Drosophila melanogaster Exocyst complex component 5 (Sec10) [Q9XTM1]

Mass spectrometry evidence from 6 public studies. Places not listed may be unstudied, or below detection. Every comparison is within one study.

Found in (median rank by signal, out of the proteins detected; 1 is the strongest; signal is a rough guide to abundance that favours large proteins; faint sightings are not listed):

- head [rank 2200 of 5800 (2 studies, 2100 to 2200)]
- S2R+ cells [rank 2000 of 4200 (1 study)]
- prepupa [rank 4000 of 6900 (1 study)]

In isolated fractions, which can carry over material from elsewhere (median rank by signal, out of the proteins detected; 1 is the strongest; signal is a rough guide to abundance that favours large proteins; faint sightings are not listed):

- S2 cells, lipid droplets [rank 890 of 4100 (1 study)]

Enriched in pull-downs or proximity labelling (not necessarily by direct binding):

- detour:GFP pull-down vs GFP alone — anti-GFP pull-downs from Drosophila S2 cells vs anti-GFP pull-downs from Drosophila S2 cells expressing GFP — quantified only in detour:GFP (n=3)